== Mycobacterium tuberculosis cut2 (Probable carboxylesterase Culp2) ==

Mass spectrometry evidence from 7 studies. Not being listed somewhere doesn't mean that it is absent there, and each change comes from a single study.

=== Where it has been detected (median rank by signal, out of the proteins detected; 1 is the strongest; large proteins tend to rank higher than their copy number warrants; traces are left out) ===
  cultured cells	no. 690 of 2100 (6 studies, 160 to 1500)

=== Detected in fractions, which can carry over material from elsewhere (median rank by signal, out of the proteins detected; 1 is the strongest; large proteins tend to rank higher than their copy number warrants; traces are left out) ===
  cultured cells, culture medium	no. 47 of 730 (1 study)

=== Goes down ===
  acid stress pH 4.5 vs pH 6.5, in cell lysate of Mycobacterium tuberculosis clinical isolate S169 cultures: 3.8-fold (n=3)
  acid stress pH 4.5 vs pH 6.5, in culture filtrate of Mycobacterium tuberculosis clinical isolate S169 cultures: 2.1-fold (n=3)